**Gallus gallus HDLBP (Vigilin)**

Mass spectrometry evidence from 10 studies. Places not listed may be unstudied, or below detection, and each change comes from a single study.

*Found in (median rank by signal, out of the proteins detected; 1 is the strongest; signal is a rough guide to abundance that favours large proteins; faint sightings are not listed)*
  bursa of Fabricius (Gallus gallus with Reticuloendotheliosis virus) [#25 of 5600 (1 study)]
  embryonic fibroblasts [#40 of 2300 (1 study)]
  DT40 cells [#280 of 5100 (2 studies, 280 to 290)]
  liver [#440 of 3300 (2 studies, 430 to 450)]
  midbrain [#640 of 5800 (1 study)]
  chondrogenic micromass culture [#650 of 5900 (1 study)]
  skeletal muscle [#370 of 1000 (1 study)]
  brain [#1300 of 6300 (1 study)]

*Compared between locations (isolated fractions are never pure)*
  migrasomes (trypsin) vs cell body — Gallus gallus embryo cells — 1.5× lower (n=2)